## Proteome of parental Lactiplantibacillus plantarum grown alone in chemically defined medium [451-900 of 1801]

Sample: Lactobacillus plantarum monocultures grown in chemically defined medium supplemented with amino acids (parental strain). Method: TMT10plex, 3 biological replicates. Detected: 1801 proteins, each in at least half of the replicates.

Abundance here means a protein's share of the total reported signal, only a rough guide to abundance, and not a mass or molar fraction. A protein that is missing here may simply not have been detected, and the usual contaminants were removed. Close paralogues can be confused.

symbol,protein,amount (%)
PARE,DNA topoisomerase 4 subunit B,0.048
tyrS,Tyrosine--tRNA ligase,0.048
HPK5,Two-component system histidine protein kinase sensor protein,0.048
LP_0052,6-pyruvoyl-tetrahydropterin synthase family protein,0.048
prfA,Peptide chain release factor 1,0.048
LP_2150,Malate/L-lactate/L-2-hydroxyisocapronate dehydrogenase,0.048
DING,3'-5' exonuclease DinG,0.048
LP_0607,"ATPase, PilT family",0.048
TAGE2,Poly(Glycerol-phosphate) alpha-glucosyltransferase,0.048
dsdA,Probable D-serine dehydratase,0.047
LP_3283,"Methonine synthase (Cobalamine-independent),C-terminal domain",0.047
PEPC2,Aminopeptidase C,0.047
groES,Co-chaperonin GroES,0.047
rpmD,Large ribosomal subunit protein uL30,0.047
LP_3409,"Transcription regulator, TetR family",0.047
LP_1161,"Oxidoreductase, NAD-dependent",0.046
MSMX,"Maltodextrin ABC transporter, ATP-binding protein",0.046
GDH,Glutamate dehydrogenase,0.046
hprK,HPr kinase/phosphorylase,0.046
prfC,Peptide chain release factor 3,0.046
engB,Probable GTP-binding protein EngB,0.046
LP_3605,Myo-inositol 2-dehydrogenase-like (Promiscuous),0.046
rpsO,Small ribosomal subunit protein uS15,0.046
FTSK1,FtsK/SpoIIIE family protein,0.046
LP_1157,"Transcription regulator, RpiR family",0.045
GLCD,"Glycolate dehydrogenase, subunit GlcD,FAD-binding",0.045
trmFO,Methylenetetrahydrofolate--tRNA-(uracil-5-)-methyltransferase TrmFO,0.045
OPPB,"Oligopeptide ABC transporter, permease protein",0.045
RLUB,Pseudouridine synthase,0.045
LP_1724,23S rRNA methylase,0.045
RHO,Transcription termination factor Rho,0.045
LP_2279,"Phosphoesterase, DHH family",0.045
LP_2606,NAD(P)-dependent oxidoreductase,0.045
mutM,Formamidopyrimidine-DNA glycosylase,0.045
MAPA,Maltose phosphorylase,0.044
PEPV,Xaa-His dipeptidase,0.044
metN2,Methionine import ATP-binding protein MetN 2,0.044
smc,Chromosome partition protein Smc,0.044
LP_2671,"Transport protein with CBS domains, DUF21 family",0.043
CHOS,"Glycine betaine/carnitine/choline ABC transporter, substrate binding and permease protein",0.043
MALS,"Alpha-amylase, maltodextrins and cyclomaltodextrins",0.043
LYSA,Diaminopimelate decarboxylase,0.043
FOLP,Dihydropteroate synthase,0.043
PHOU,Phosphate-specific transport system accessory protein PhoU,0.043
trmB,tRNA (guanine-N(7)-)-methyltransferase,0.043
LP_0517,Uncharacterized protein,0.043
asnA,Aspartate--ammonia ligase,0.043
HSP3,Small heat shock protein,0.043
acpS,Holo-[acyl-carrier-protein] synthase,0.042
PACL2,Cation transporting P-type ATPase,0.042
LP_1289,Purine/pyrimidine phosphoribosyltransferase,0.042
PTS4ABC,"PTS system, trehalose-specific IIBC component",0.042
cmk,Cytidylate kinase,0.042
DNAI,Primosomal protein DnaI,0.042
LP_2877,Universal stress protein,0.042
PURF,Amidophosphoribosyltransferase,0.042
mscL,Large-conductance mechanosensitive channel,0.041
TREA,Trehalose-6-phosphate hydrolase,0.041
LP_1690,"Hypothetical membrane protein, SPFH domain/Band 7 family",0.041
LP_0723,"ABC transporter, ATP-binding protein",0.041
LP_1371,"Extracellular protein, membrane-anchored",0.041
TARJ,Ribulose-5-phosphate reductase,0.041
LP_0326,"Acetoin ABC transporter, ATP-binding protein",0.041
TOPA,DNA topoisomerase 1,0.041
LP_1871,"ABC transporter, ATP-binding protein, ChvD family",0.041
LP_0364,Short-chain dehydrogenase/oxidoreductase,0.041
LP_0448,IpaB/EvcA family protein,0.041
lp_0149,Putative ABC transporter ATP-binding protein lp_0149,0.04
CHOQ,"Glycine betaine/carnitine/choline ABC transporter, ATP-binding protein",0.04
CLS,Cardiolipin synthase,0.04
LP_3214,"Cystathionine ABC transporter, substrate binding protein",0.04
GPP,"Glycoprotein endopeptidase, M22 family",0.04
LP_0159,Short-chain dehydrogenase/oxidoreductase,0.04
LP_1374,Bifunctional protein: homocysteine methyltransferase (Cobalamin-dependent) methylenetetrahydrofolate reductase,0.04
rsmA,Ribosomal RNA small subunit methyltransferase A,0.04
NRDD,Anaerobic ribonucleoside-triphosphate reductase,0.04
CGGR,Central glycolytic genes regulator,0.04
rplP,Large ribosomal subunit protein uL16,0.04
LP_2744,"ABC transporter, permease protein",0.04
LP_0012,Cyclic-di-AMP phosphodiesterase,0.039
LP_1793,Fibrinogen-binding family protein,0.039
pheS,Phenylalanine--tRNA ligase alpha subunit,0.039
MVAS,Hydroxymethylglutaryl-CoA synthase,0.039
glyQ,Glycine--tRNA ligase alpha subunit,0.039
PARB2,"Chromosome partitioning protein, DNA-binding protein",0.039
FRUA,"PTS system, fructose-specific EIIABC component",0.039
infA,Translation initiation factor IF-1,0.039
PPX3,Exopolyphosphatase,0.039
LP_2614,"ABC transporter, ATP-binding protein",0.039
RIBB,"Riboflavin synthase, alpha chain",0.038
LP_3100,Aldo/keto reductase family protein,0.038
DAPE1,Succinyl-diaminopimelate desuccinylase,0.038
MANR,"Sigma54 activator, mannose PTS operon regulator",0.038
tdk,Thymidine kinase,0.038
LP_1795,"Transcription regulator, MarR family",0.038
NTH1,Endonuclease III,0.038
LP_0708,Acyl-[acyl-carrier protein] thioesterase,0.038
murI,Glutamate racemase,0.038
proB,Glutamate 5-kinase,0.037
PUCR,Purine transport regulator,0.037
SIP1,Signal peptidase I,0.037
PBP2A,Transpeptidase-transglycosylase (Penicillin binding protein 2A),0.037
rpsZ,Small ribosomal subunit protein uS14B,0.037
nrdR,Transcriptional repressor NrdR,0.037
LP_0780,Putative gluconeogenesis factor,0.037
TEX,"Transcription accessory protein, contains S1 RNA binding domain",0.037
urdA,Urocanate reductase,0.037
LP_0206,"Oxidoreductase, aldo/keto reductase family",0.037
LP_2525,"ABC transporter, ATP-binding protein",0.037
ftsK,DNA translocase FtsK,0.037
accD1,Acetyl-coenzyme A carboxylase carboxyl transferase subunit beta 1,0.036
pyrE,Orotate phosphoribosyltransferase,0.036
SERA,D-3-phosphoglycerate dehydrogenase,0.036
tgt,Queuine tRNA-ribosyltransferase,0.036
tagH,Teichoic acids export ATP-binding protein TagH,0.036
LP_2071,"Glycosyltransferase, family 2",0.036
NRDF,"Ribonucleoside-diphosphate reductase, beta chain",0.036
DNAX,DNA polymerase III subunit gamma/tau,0.036
PURK2,Formate-dependent phosphoribosylglycinamide formyltransferase,0.035
TPX,Peroxiredoxin,0.035
folE,GTP cyclohydrolase 1,0.035
LP_2743,"ABC transporter, ATP-binding protein",0.035
LP_3173,"Cell surface protein, membrane-anchored",0.035
LP_3355,"Short-chain dehydrogenase/oxidoreductase,atypical SDR family, subgroup 6",0.035
GLNH1,"Glutamine ABC transporter, substrate binding protein",0.035
LP_1807,"Hypothetical membrane protein, DUF1003 family",0.035
TAGF1,CDP-glycerol glycerophosphotransferase,0.035
ENDA,DNA-entry nuclease,0.035
RADA,DNA repair protein RadA,0.035
LP_0359,AAA domain-containing protein,0.035
TAGE5,Poly(Glycerol-phosphate) alpha-glucosyltransferase,0.034
rnz,Ribonuclease Z,0.034
PEPF2,Oligoendopeptidase F,0.034
NAPA2,Na(+)/H(+) antiporter,0.034
rplX,Large ribosomal subunit protein uL24,0.034
lp_2507,UPF0210 protein lp_2507,0.034
LP_2803,"2,5 diketo-D-gluconic acid-like reductase NADP dependent (Promiscuous)",0.034
PTP3,Protein-tyrosine phosphatase,0.034
MVAA,3-hydroxy-3-methylglutaryl coenzyme A reductase,0.034
LP_0199,"Transcription regulator, Xre family",0.034
RSMC,16S rRNA methyltransferase,0.034
PTS1BCA,"PTS system, oligosucrose-specific EIIBCA component",0.033
HPK2,Two-component system histidine protein kinase sensor protein,0.033
LP_0903,"Phosphohydrolase, MutT/nudix family",0.033
mntH,Divalent metal cation transporter MntH,0.033
rnc,Ribonuclease 3,0.033
LP_2089,Short-chain dehydrogenase/oxidoreductase,0.033
LP_0475,"Hydrolase, HAD superfamily, Cof family",0.033
pyrB,Aspartate carbamoyltransferase catalytic subunit,0.033
DXS,1-deoxy-D-xylulose-5-phosphate synthase,0.032
rsgA1,Small ribosomal subunit biogenesis GTPase RsgA 1,0.032
CITR,"Citrate lyase regulator, SorC family",0.032
MURF,UDP-N-acetylmuramoyl-tripeptide--D-alanyl-D-alanine ligase,0.032
LP_2235,"Hydrolase, HAD superfamily",0.032
lp_1974,"Putative pyruvate, phosphate dikinase regulatory protein",0.032
PURS,Phosphoribosylformylglycinamidine synthase subunit PurS,0.032
POX3,Pyruvate oxidase,0.031
PTS18CBA,"PTS system, N-acetylglucosamine and glucose-specific EIICBA component",0.031
DNAE,DNA polymerase III subunit alpha,0.031
UBIB,"Ubiquinone biosynthesis protein, ABC1 family",0.031
SUFC,"ABC transporter, ATP-binding protein,iron-sulfur cluster assembly ATPase protein SufC",0.031
MLER2,"Malolactic regulator, LysR family",0.031
LP_1082,Malate / lactate dehydrogenase,0.031
LP_1243,"Transcription regulator, Cro/CI family",0.031
COABC,Coenzyme A biosynthesis bifunctional protein CoaBC,0.031
rpiA,Ribose-5-phosphate isomerase A,0.031
LP_2623,SAM-dependent methyltransferase,0.031
GSHR2,Glutathione reductase,0.031
YAJC,"Preprotein translocase, YajC subunit",0.03
MPRF,Phosphatidylglycerol lysyltransferase,0.03
rsmH,Ribosomal RNA small subunit methyltransferase H,0.03
LP_0641,"Prophage P1 protein 18, DNA single-strand annealing protein RecT",0.03
LP_0357,"Hypothetical membrane protein, DUF1304 family",0.03
PGM5,Phosphoglycerate mutase family protein,0.03
LP_0476,"Metal-dependent phosphohydrolase, HD family",0.03
PEPQ,Xaa-Pro dipeptidase,0.03
LP_1360,"Transcription regulator, MarR family",0.03
LP_1173,UDP-N-acetylglucosamine 2-epimerase,0.03
GLNQ1,"Glutamine ABC transporter, ATP-binding protein",0.03
PEPD3,Dipeptidase,0.03
DNAC,Replicative DNA helicase,0.03
TAGG,Transport permease protein,0.03
LP_2049,Zinc metalloprotease,0.03
LP_1854,Ribosome biogenesis GTPase A,0.03
rpmE2,Large ribosomal subunit protein bL31B,0.029
DACB,Serine-type D-Ala-D-Ala carboxypeptidase,0.029
RAFR,"Transcription regulator. LacI family, raffinose related",0.029
LON,Endopeptidase La,0.029
LP_3576,Uncharacterized protein,0.029
LP_1079,"Fatty acid-binding protein, DegV family",0.029
RHE2,ATP-dependent RNA helicase,0.029
clpX,ATP-dependent Clp protease ATP-binding subunit ClpX,0.029
LP_0536,"Cell surface protein, ErfK/YbiS/YcfS/YnhG family",0.029
LP_2662,Cys-tRNA(Pro)/Cys-tRNA(Cys) deacylase,0.029
DNAB,Replication initiation and membrane attachment protein DnaB,0.028
ADH2,"Alcohol dehydrogenase, zinc-binding",0.028
SUFD,"ABC transporter, iron-sulfur cluster assembly protein SufD",0.028
LP_3077,Extracellular protein,0.028
LP_3211,"Cystine ABC transporter, ATP-binding protein",0.028
apt,Adenine phosphoribosyltransferase,0.028
pepX,Xaa-Pro dipeptidyl-peptidase,0.028
LP_2395,"ABC transporter, ATP-binding and permease protein",0.028
LP_0312,"Transcription regulator, MarR family",0.028
LP_2822,"ABC transporter, permease protein",0.028
ACCA2,"Acetyl-CoA carboxylase, carboxyl transferase subunit alpha",0.028
mnmE,tRNA modification GTPase MnmE,0.028
LP_3195,"Hypothetical membrane protein, DUF1129 family",0.028
LP_1418,"Metal-dependent phosphohydrolase, HD family",0.028
LP_2290,Hypothetical membrane protein,0.027
lp_2061,UPF0154 protein lp_2061,0.027
PLSC,1-acylglycerol-3-phosphate O-acyltransferase,0.027
LP_1603,rRNA methylase,0.027
LP_2977,"Cell surface protein, CscA/DUF916 family",0.027
RSMI,Ribosomal RNA small subunit methyltransferase I,0.027
LP_3206,"Transcription regulator, LysR family",0.027
EXOA,Exodeoxyribonuclease III,0.027
FHUD,"Iron chelatin ABC transporter, substrate binding protein",0.027
LP_1597,"General stress protein, Gls24 family",0.027
HSDR,Type I restriction enzyme R Protein,0.027
LP_2223,GTP pyrophosphokinase,0.027
LP_3416,"Transcription regulator, MarR family",0.026
hslO,33 kDa chaperonin,0.026
HPK1,Two-component system histidine protein kinase sensor protein,0.026
LP_2534,DegV family protein,0.026
ADH1,"Alcohol dehydrogenase, zinc-binding",0.026
LP_0824,"Hydrolase, HAD superfamily, Cof family",0.026
SUFB,"ABC transporter component, iron-sulfur cluster assembly protein SufB, iron regulated",0.026
yidC1,Membrane protein insertase YidC 1,0.026
LP_0285,"Transcription regulator, RpiR family",0.026
hslV,ATP-dependent protease subunit HslV,0.026
ssb,Single-stranded DNA-binding protein,0.026
lpdC,Gallate decarboxylase,0.026
LP_1906,S-adenosyl-L-methionine-dependent methyltransferase,0.026
mutL,DNA mismatch repair protein MutL,0.026
DIVIVA,Cell division initiation protein DivIVA,0.025
thiI,Probable tRNA sulfurtransferase,0.025
LP_0235,HTH merR-type domain-containing protein,0.025
RIBA,GTP cyclohydrolase-2,0.025
argR2,Arginine repressor,0.025
LAMC,Two-component system histidine protein kinase sensor protein,0.025
PTS10B,"PTS system, mannose-specific EIIB component",0.025
nusB,Transcription antitermination protein NusB,0.025
PBG10,6-phospho-beta-glucosidase,0.025
CSD2,Cysteine desulfurase,0.025
LP_2085,Transcription regulator,0.025
LP_1292,"Acetyltransferase, GNAT family",0.025
SPX5,"RNA polymerase (RNAP)-binding regulatory protein, arsenate reductase (ArsC) family, Spx subfamily",0.025
PTS2CB,"PTS system, mannitol-specific EIICB component",0.025
uppS,"Ditrans,polycis-undecaprenyl-diphosphate synthase ((2E,6E)-farnesyl-diphosphate specific)",0.025
udk,Uridine kinase,0.025
PBPX2,Serine-type D-Ala-D-Ala carboxypeptidase,0.025
rbfA,Ribosome-binding factor A,0.024
LP_0729,Amino acid transport protein,0.024
LP_3669,DegV family protein,0.024
LP_3236,"Short-chain dehydrogenase/oxidoreductase,atypical SDR family, TMR-like",0.024
POX4,Pyruvate oxidase,0.024
rpmB,Large ribosomal subunit protein bL28,0.024
PKN1,Serine/threonine protein kinase,0.024
PEPD4,Dipeptidase,0.024
truA,tRNA pseudouridine synthase A,0.024
LP_2759,"Hydrolase, HAD superfamily, Cof family",0.024
CAH,Carbonate dehydratase,0.024
LP_1931,SWIM-type domain-containing protein,0.024
mleS,Malolactic enzyme,0.024
DHAT,"1,3-propanediol dehydrogenase",0.024
coaD,Phosphopantetheine adenylyltransferase,0.024
LP_0804,Uncharacterized protein,0.024
DAPC,"LL-diaminopimelate aminotransferase, AAT family, PLP-dependent",0.024
LP_0473,Lipoprotein,0.024
LP_1703,Diacylglycerol kinase family protein,0.024
LP_0433,Carbon-nitrogen hydrolase family protein,0.024
LP_0992,"Transcription regulator, MerR family",0.024
LP_2305,"Zinc-dependent proteinase, M16 family",0.023
pth,Peptidyl-tRNA hydrolase,0.023
miaA,tRNA dimethylallyltransferase,0.023
LP_0816,"Transcription regulator, MarR family",0.023
LP_2190,"Cell division protein, RNA-binding S4 domain-containing protein",0.023
LP_2342,"Transcription regulator, Xre family",0.023
MTSC,"Manganese ABC transporter, ATP-binding protein",0.023
LP_2134,N6-adenine-specific methylase,0.023
LP_2346,Zinc-type alcohol dehydrogenase-like protein,0.023
LP_1407,"Aminotransferase (PLP-dependent) with N-terminal regulator domain, GntR family",0.023
LP_2766,DUF871 domain-containing protein,0.023
LP_1150,Diacylglycerol kinase family protein,0.023
LP_1860,"Flavin monooxygenase, luciferase-like monooxygenase family",0.023
GLF2,UDP-galactopyranose mutase,0.023
LP_3676,"Cell surface protein, CscC family",0.023
LP_1165,"Cell surface hydrolase, DUF915 family",0.023
acyP,Acylphosphatase,0.023
LP_3265,"Cell surface hydrolase, membrane-bound",0.023
FABZ2,(3R)-hydroxymyristoyl-[acyl carrier protein] dehydratase,0.023
LP_2772,"Transcription regulator, TetR family",0.023
LP_2255,AP_endonuc_2 domain-containing protein,0.023
LP_2548,"Beta-hydroxyacid dehydrogenase,3-hydroxyisobutyrate dehydrogenase family",0.023
LP_2333,DUF1694 domain-containing protein,0.022
LP_2823,"ABC transporter, ATP-binding protein",0.022
cbh,Bile salt hydrolase/transferase,0.022
LP_2599,"Transcription regulator, DeoR family",0.022
LP_2231A,Uncharacterized protein,0.022
CITP,Citrate transport protein,0.022
LP_1291,ASCH domain-containing protein,0.022
LP_1362,Uncharacterized protein,0.022
GNTK,Gluconokinase,0.022
LP_2856,"ABC transporter, permease protein",0.022
RPMG,50S ribosomal protein L33,0.022
ISCS,Cysteine desulfurase,0.022
LP_2604,NAD(P)-dependent oxidoreductase,0.022
LP_2661,"Transcription regulator, GntR family",0.022
LP_2713,NmrA domain-containing protein,0.022
PLTR,Two-component system response regulator,0.021
lp_2263,N-acetyldiaminopimelate deacetylase,0.021
LP_2393,Lipoprotein,0.021
ispE,4-diphosphocytidyl-2-C-methyl-D-erythritol kinase,0.021
nadD,Probable nicotinate-nucleotide adenylyltransferase,0.021
LP_2357,DUF2969 domain-containing protein,0.021
DNAD,DNA replication protein DnaD,0.021
LP_2636,Extracellular protein,0.021
nfo,Probable endonuclease 4,0.021
LP_1275,"1,2-diacylglycerol 3-glucosyltransferase",0.021
tmk,Thymidylate kinase,0.021
LP_1577,Hypothetical extracellular protein,0.021
lgt,Phosphatidylglycerol--prolipoprotein diacylglyceryl transferase,0.021
PEPR1,Proline iminopeptidase,0.021
LP_0742,Hypothetical membrane protein,0.021
PRIA,Primosomal protein N',0.021
LP_2825,"Purine nucleosidase, inosine-uridine preferring",0.021
LP_2850,"ABC transporter, permease protein",0.021
rlmH,Ribosomal RNA large subunit methyltransferase H,0.021
PGM3,Phosphoglycerate mutase family protein,0.021
LP_2337,"ATPase, AAA family",0.021
LP_2631,Lipase/esterase,0.02
LP_0868,Metal uptake regulator,0.02
ZMP4,Extracellular zinc metalloproteinase,0.02
RBSR,"Transcription regulator, LacI family, ribose",0.02
LP_0555,Cupin_2 domain-containing protein,0.02
lp_2585,Ferredoxin--NADP reductase,0.02
POX1,Pyruvate oxidase,0.02
LPLA2,Lipoate--protein ligase,0.02
NUSG,Transcription termination/antitermination protein NusG,0.02
galT,Galactose-1-phosphate uridylyltransferase,0.02
LP_0081,"ThiJ/PfpI family protein, Type 1 glutamine amidotransferase (GATase1)-like domain",0.02
LP_1884,"Extracellular protein, with LysM peptidoglycan binding domain",0.02
TAGE3,Poly(Glycerol-phosphate) alpha-glucosyltransferase,0.02
LP_1154,Cation transporting P-type ATPase,0.02
LP_0091,"Pyridoxamine 5'-phosphate oxidase family protein, FMN-binding",0.02
LP_2745,"Nucleotide-binding protein, universal stress protein UspA family",0.02
potA,Spermidine/putrescine import ATP-binding protein PotA,0.02
IOLT1,"Myo-inositol (And similar sugars) transporter,major facilitator superfamily (MFS)",0.02
tsaD,tRNA N6-adenosine threonylcarbamoyltransferase,0.02
rpsT,Small ribosomal subunit protein bS20,0.02
CITC,[Citrate [pro-3S]-lyase] ligase,0.02
LP_2306,"Non-proteolytic protein, peptidase family M16",0.019
LP_2890,Aldo/keto reductase family protein,0.019
TAGE6,Poly(Glycerol-phosphate) alpha-glucosyltransferase,0.019
LP_2397,"Prophage P2a protein 59 extracellular polysaccharide deacetylase, lipid-anchored",0.019
HOLA,"DNA-directed DNA polymerase III, delta chain",0.019
PPX1,Exopolyphosphatase,0.019
aroC,Chorismate synthase,0.019
LP_1584,Uncharacterized protein,0.019
CYDD,"Cytochrome D ABC transporter, ATP-binding and permease protein",0.019
LP_3642,"ABC transporter, substrate binding protein,mannose-related oligosaccharides",0.019
LP_0874,Aminotransferase,0.019
LP_0971,Phosphoglycerate mutase family protein,0.019
LP_1764,"Muramoyl-tetrapeptide carboxypeptidase, S66 family",0.019
LP_1820,"Acetyltransferase, GNAT family",0.019
LP_0479,DUF1934 domain-containing protein,0.019
asnS1,Asparagine--tRNA ligase 1,0.019
LP_0026,"Hydrolase, HAD superfamily, Cof family",0.019
GPO,Glutathione peroxidase,0.019
SPX1,"RNA polymerase (RNAP)-binding regulatory protein, arsenate reductase (ArsC) family, Spx subfamily",0.019
LP_3668,"Acetyltransferase, GNAT family",0.018
uvrC,UvrABC system protein C,0.018
CITX,Apo-citrate lyase phosphoribosyl-dephospho-CoA transferase,0.018
HISK,Histidinol-phosphatase,0.018
ACCC1,"Acetyl-CoA carboxylase, biotin carboxylase subunit",0.018
LP_3224,"ABC transporter, permease protein",0.018
LP_0765,"Diguanylate cyclase/phosphodiesterase, EAL domain",0.018
LP_3549,"Transcription regulator, DeoR family",0.018
LP_0633,Prophage P1 protein 10,0.018
PROC,Pyrroline-5-carboxylate reductase,0.018
lp_2508,UPF0237 protein lp_2508,0.018
LP_0871,Hypothetical membrane protein,0.018
LP_1168,Uncharacterized protein,0.018
RPON,"DNA-directed RNA polymerase, sigma factor 54",0.018
argG,Argininosuccinate synthase,0.018
LP_3060,"Transcription regulator, AraC family",0.018
TADA,tRNA-specific adenosine deaminase,0.018
GLNPH2,"Glutamine ABC transporter, substrate binding and permease protein",0.018
LAMA,Two-component system response regulator accesory gene regulator protein A,0.018
LP_2676,"Transcription regulator, MerR family",0.018
LP_1773,Hypothetical membrane protein,0.018
ade,Adenine deaminase,0.018
LP_2953,Esterase,0.018
GLPD,"Glycerol-3-phosphate dehydrogenase,FAD-dependent",0.018
DUS3,tRNA-dihydrouridine synthase,0.018
LP_2767,"Acetyltransferase, GNAT family",0.018
PEPM,Methionine aminopeptidase,0.018
PTS9D,"PTS system, mannose-specific EIID component",0.018
LP_0949,"Transcription regulator, Cro/CI family",0.018
AROA,Phospho-2-dehydro-3-deoxyheptonate aldolase / chorismate mutase,0.017
LP_3433,"Endoglucanase E-like protein, SGNH hydrolase family",0.017
rnpA,Ribonuclease P protein component,0.017
LP_1918,"NAD(P)(H)-dependent oxidoreductase, quinone oxidoreductase (QOR) family",0.017
RNH,Ribonuclease H,0.017
RFBC,"dTDP-4-dehydrorhamnose 3,5-epimerase",0.017
LP_2262,Mechanosensitive ion channel family protein,0.017
NDK,Nucleoside-diphosphate kinase,0.017
LP_1527,"Hydrolase, HAD superfamily",0.017
LP_3225,"ABC transporter, ATP-binding protein",0.017
AGL,Alpha-glucosidase (Malto-oligosaccharides),0.017
LP_0758,"Diguanylate cyclase/phosphodiesterase, EAL domain",0.017
LP_2597,"Transcription regulator, DeoR family",0.017
CYDC,"Cytochrome D ABC transporter, ATP-binding and permease protein",0.017
LP_2901,Hypothetical membrane protein,0.017
SUHB,Myo-inositol-1(Or 4)-monophosphatase,0.017
DUT,Deoxyuridine 5'-triphosphate nucleotidohydrolase,0.017
LP_1992,Uncharacterized protein,0.017
LP_3531,"Transcription regulator, LacI family",0.017
LP_1866,"Extracellular protein, DUF2140 family",0.017
coaE,Dephospho-CoA kinase,0.017
ruvA,Holliday junction branch migration complex subunit RuvA,0.017
LP_2802,"2,5 diketo-D-gluconic acid-like reductase NADP dependent (Promiscuous)",0.017
LP_3223,"Hypothetical membrane protein, DUF218 family,YdcF subfamily",0.016
LP_0432,DNA helicase,0.016
lp_1241,Nucleoside triphosphate/diphosphate phosphatase,0.016
FECB,"Iron chelatin ABC transporter, substrate binding protein",0.016
LP_1833,"Integrase, N-terminal SAM-like",0.016
LP_0244,NADPH-dependent FMN reductase family protein,0.016
GALE2,UDP-glucose 4-epimerase,0.016
PEPR2,Proline iminopeptidase,0.016
HSDM,"Type I restriction-modification system,methylation subunit",0.016
LP_2847,"Extracellular transglycosylase, with LysM peptidoglycan binding domain",0.016
pstB2,Phosphate import ATP-binding protein PstB 2,0.016
PLNC,"Two-component response regulator PlnC,activator",0.016
rpmI,Large ribosomal subunit protein bL35,0.016
HOLB,"DNA-directed DNA polymerase III, delta' subunit",0.016
LP_3012,NAD-dependent epimerase/dehydratase protein family,0.016
LP_0189,Raffinose-6-phosphate hydrolase & stachyose-6-phosphate hydrolase,0.016
LP_0194,"Transcription regulator, LysR family",0.016
LP_3490,FMN-binding protein,0.016
TAGE1,Poly(Glycerol-phosphate) alpha-glucosyltransferase,0.016
LP_2914,"Hypothetical membrane protein, DUF2207 family",0.016
LP_2738,L-asparaginase,0.016
LP_3350,Uncharacterized protein,0.016
LP_3489,Aldo/keto reductase family protein,0.016
LP_0141,Extracellular protein,0.016
LP_3207,PLP-dependent aminotransferase,0.016
LP_0860,Transposase,0.016
LP_1247,"Transport protein, DUF20 family",0.016
LP_0848,Purine transport protein,0.015